# SYNM Synemin in Equus caballus

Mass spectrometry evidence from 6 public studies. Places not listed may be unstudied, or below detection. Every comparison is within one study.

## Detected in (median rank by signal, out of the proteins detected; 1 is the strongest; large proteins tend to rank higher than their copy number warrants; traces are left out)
• superficial digital flexor tendon [no. 510 of 4600 (1 study)]
• dental pulp [no. 240 of 880 (1 study)]
• deep digital flexor tendon [no. 600 of 3900 (1 study)]
• common digital extensor tendon [no. 610 of 3800 (1 study)]
• articular cartilage [no. 610 of 3000 (1 study)]
• right ventricle [no. 770 of 4600 (1 study)]
• right atrium [no. 770 of 3900 (2 studies, 760 to 790)]
• left atrium [no. 690 of 3100 (3 studies, 600 to 830)]
• left ventricle [no. 1000 of 3600 (2 studies, 990 to 1000)]